ifb-2, Intermediate filament protein ifb-2 in Caenorhabditis elegans

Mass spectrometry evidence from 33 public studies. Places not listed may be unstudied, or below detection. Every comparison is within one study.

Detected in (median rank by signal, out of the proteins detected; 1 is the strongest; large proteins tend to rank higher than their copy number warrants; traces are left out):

* intestine: no. 20 of 2100 (1 study)
* young adult: no. 59 of 3000 (4 studies, 26 to 550)
* whole animal: no. 110 of 4300 (5 studies, 63 to 260)
* L4 larva: no. 130 of 3800 (2 studies, 54 to 200)
* whole body: no. 200 of 5100 (6 studies, 77 to 460)
* whole organism: no. 220 of 3800 (7 studies, 160 to 1900)
* gravid adult: no. 270 of 3400 (1 study)
* whole body (Caenorhabditis elegans with Salmonella enterica): no. 88 of 320 (1 study)
* adult worm: no. 240 of 2100 (1 study)
* dauer larva: no. 1100 of 3100 (1 study)

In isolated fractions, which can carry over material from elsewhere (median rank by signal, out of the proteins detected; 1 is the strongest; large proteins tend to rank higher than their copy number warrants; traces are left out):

* whole animal, insoluble fraction: no. 23 of 3900 (1 study)
* larva, soluble fraction: no. 130 of 790 (1 study)
* L4 larva, mitochondria: no. 1100 of 5900 (1 study)

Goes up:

* whole L1 larvae of Caenorhabditis elegans (wild type N2); UV-B (60 mJ/cm2, 6 h) vs mock treatment: 1.6× (n=5)
* whole L1 larvae of Caenorhabditis elegans lin-52(n771) mutants; UV-B (60 mJ/cm2, 6 h) vs mock treatment: 1.7× (n=5)
* insoluble protein aggregates from Caenorhabditis elegans; day 6 vs day 0, wild type: 1.9× (n=3)
* whole adult Caenorhabditis elegans worms fed E. coli HT115; adult day 12 vs adult day 2, both control RNAi: 1.9× (n=5)
* whole day 5 adult Caenorhabditis elegans worms; rpn-6 RNAi vs empty vector RNAi: 2.3× (n=3)
* whole 4-day-old adult Caenorhabditis elegans EG1285 unc-47p::GFP GABAergic reporter worms; 200 µg/mL silica nanoparticles vs water mock control: 1.8× (n=6)

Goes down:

* whole adult C. elegans worms; day 5 vs day 1 of adulthood, wild type: 5× (n=4)
* whole adult C. elegans worms; day 15 vs day 1 of adulthood, wild type: 1.5× (n=4)
* whole day-5 adult Caenorhabditis elegans (smg-1 background strain PD8120) grown at 25°C; D76N β2-microglobulin expression vs control strain: 3.4× (n=3)

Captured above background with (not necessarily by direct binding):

* streptavidin pull-downs from L4-stage Caenorhabditis elegans worms grown on OP50 with biotin at 25 C; MSTR-1::TurboID pull-down vs wild-type N2 (no TurboID): 9.5× (n=3)
* anti-GFP pull-downs from Caenorhabditis elegans animals grown in liquid culture; GFP-BBLN-1 pull-down vs GFP alone: quantified only in BBLN-1 bait (n=3)
* TurboID proximity-labelling pull-downs from adult Caenorhabditis elegans; TurboID::PRG-1 pull-down vs TurboID::PIE-1 3'UTR control: 3.5× (n=3)

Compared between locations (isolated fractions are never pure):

* Caenorhabditis elegans; gonad vs intestine, single-worm tissue: quantified only in intestine, 1 worm (n=6)